# PF3D7_1428000, Uncharacterized protein, Plasmodium falciparum

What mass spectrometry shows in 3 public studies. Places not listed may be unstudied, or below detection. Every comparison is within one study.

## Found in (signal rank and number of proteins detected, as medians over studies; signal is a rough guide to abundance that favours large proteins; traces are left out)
  gametocytes [#1000 of 4300 (1 study)]
  cultured cells (Plasmodium falciparum with Homo sapiens) [#800 of 2500 (1 study)]
  cultured cells [#2100 of 3800 (2 studies)]